**Total fatty acid composition of human Panc1 pancreatic cancer cells**

Panc1 is a widely used human pancreatic ductal adenocarcinoma cell line, here grown in high-glucose medium with fetal calf serum. Lipids were extracted from the cells and hydrolysed to release both free and esterified fatty acids. These were then tagged with an AMP label that carries a fixed positive charge, which lets them be measured by LC-MS. These cells are the untreated controls for lines made resistant to gemcitabine/paclitaxel.

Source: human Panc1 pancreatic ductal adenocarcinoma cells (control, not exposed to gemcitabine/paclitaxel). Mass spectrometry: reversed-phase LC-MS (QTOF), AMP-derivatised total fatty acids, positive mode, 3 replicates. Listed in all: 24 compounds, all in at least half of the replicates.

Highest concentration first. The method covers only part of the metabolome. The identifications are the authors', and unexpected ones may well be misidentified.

* 18:1-AMP
* 22:6-AMP
* 16:0-AMP
* 20:4-AMP
* 16:1-AMP
* 20:1-AMP
* 18:0-AMP
* 22:5-AMP
* 22:4-AMP
* 14:0-AMP
* 18:2-AMP
* 20:3-AMP
* 20:2-AMP
* 22:1-AMP
* 17:1-AMP
* 19:1-AMP
* 22:2-AMP
* 24:1-AMP
* 15:0-AMP
* 20:5-AMP
* 24:0-AMP
* 22:0-AMP
* 20:0-AMP
* 18:3-AMP

Oleic acid (18:1) clearly dominates. The second-largest row, nonadecanoic acid (19:0), comes mostly from the methyl nonadecanoate and 19:0/19:0 phosphatidylcholine internal standards added before extraction, not from the cells. Docosahexaenoic (22:6), palmitic (16:0) and arachidonic (20:4) acids follow, a typical profile for cultured carcinoma cells, where a large share of the polyunsaturated fatty acids comes from the serum in the medium.